**Mus musculus Gm45713, 60S ribosomal protein L13a**

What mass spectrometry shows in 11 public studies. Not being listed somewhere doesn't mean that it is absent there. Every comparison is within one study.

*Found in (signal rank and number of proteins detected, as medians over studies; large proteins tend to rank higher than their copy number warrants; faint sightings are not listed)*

* reticulocytes; no. 100 of 2000 (1 study)
* KP-1 cells; no. 140 of 3600 (1 study)
* Th17 cells; no. 190 of 6000 (1 study)
* KPK cells; no. 240 of 3700 (1 study)
* AML12 cells; no. 340 of 4100 (1 study)
* muscle; no. 660 of 3500 (1 study)
* lens fiber cells; no. 560 of 2300 (1 study)
* lung endothelial cells; no. 410 of 900 (1 study)
* skeletal muscle endothelial cells; no. 500 of 810 (1 study)
* heart endothelial cells; no. 570 of 820 (1 study)
* B cells; no. 2800 of 7500 (1 study)

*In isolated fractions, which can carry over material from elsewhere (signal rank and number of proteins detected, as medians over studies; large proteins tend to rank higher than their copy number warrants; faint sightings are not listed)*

* MH-S cells, extracellular vesicles; no. 510 of 4300 (1 study)
* striatum, synaptosomes; no. 1600 of 7800 (1 study)

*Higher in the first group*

* intestinal epithelial cells isolated from the colon of mice; wild-type Citrobacter rodentium infection vs uninfected: 1.5-fold (n=2)